Rattus norvegicus Proteasome subunit alpha type (Psma8)

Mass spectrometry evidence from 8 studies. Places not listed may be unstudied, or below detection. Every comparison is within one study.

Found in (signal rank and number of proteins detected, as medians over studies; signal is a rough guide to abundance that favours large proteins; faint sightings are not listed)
  testis  no. 660 of 4400 (2 studies, 600 to 720)
  spermatids  no. 780 of 4200 (1 study)
  spermatocytes  no. 870 of 4300 (1 study)
  PC12 cells  no. 840 of 3700 (2 studies, 780 to 900)
  skeletal muscle  no. 820 of 3400 (1 study)
  kidney  no. 2500 of 6200 (2 studies, 1200 to 3800)
  lung  no. 2800 of 7600 (2 studies, 1100 to 4500)
  Sertoli cells  no. 2400 of 4400 (1 study)
  heart primordium  no. 5000 of 7200 (1 study)
  primitive heart tube  no. 5000 of 7100 (1 study)

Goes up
  lung tissue of rats; 6 h after oleic acid vs before treatment: 1.6x (n=3)
  lung tissue of rats; 24 h after oleic acid vs before treatment: 1.6x (n=3)

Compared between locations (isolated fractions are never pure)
  Rattus norvegicus; leg muscle vs kidney: 1.5x higher (n=4)
  Rattus norvegicus; testis vs kidney: 1.7x higher (n=4)